**Cer 41:3;O2**

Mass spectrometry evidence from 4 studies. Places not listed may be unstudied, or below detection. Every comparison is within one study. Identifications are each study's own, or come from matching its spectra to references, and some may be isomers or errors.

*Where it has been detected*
blood plasma (Homo sapiens) [2 studies]
umbilical cord blood plasma (Homo sapiens) [1 study]
cord blood plasma (Homo sapiens) [1 study]
RCC4 cells (Homo sapiens) [1 study]
brain (Mesocricetus auratus) [1 study]